## Arabidopsis thaliana MTI20.21 (26S proteasome regulatory subunit)

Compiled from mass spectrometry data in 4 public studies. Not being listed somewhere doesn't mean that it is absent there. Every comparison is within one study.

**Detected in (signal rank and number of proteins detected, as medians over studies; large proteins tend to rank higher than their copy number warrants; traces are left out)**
* seed [no. 3300 of 7800 (1 study)]
* seedling [no. 3700 of 6800 (1 study)]
* whole plant [no. 4800 of 10000 (1 study)]

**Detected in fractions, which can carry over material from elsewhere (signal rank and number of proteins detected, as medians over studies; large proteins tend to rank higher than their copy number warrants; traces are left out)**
* cell suspension culture, soluble fraction [no. 1600 of 6000 (1 study)]